# Vitis vinifera VIT_13s0019g02050 Ribulose bisphosphate carboxylase/oxygenase activase, chloroplastic [F6HNV2]

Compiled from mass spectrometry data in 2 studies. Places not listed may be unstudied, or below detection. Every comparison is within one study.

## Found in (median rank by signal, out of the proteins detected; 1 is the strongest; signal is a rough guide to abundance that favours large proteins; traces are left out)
* leaf; no. 99 of 2900 (1 study)
* young leaf (Vitis vinifera with Grapevine red blotch virus); no. 120 of 2400 (1 study)
* young leaf; no. 120 of 2400 (1 study)
* leaf (Vitis vinifera with Grapevine red blotch virus); no. 150 of 3000 (1 study)

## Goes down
* berry mesocarp of Niagara Rosada grapevine | veraison vs pre-veraison | 2.3x (n=3)
* berry mesocarp of Niagara Rosada grapevine | post-veraison vs pre-veraison | quantified only in Pre-veraison (n=3)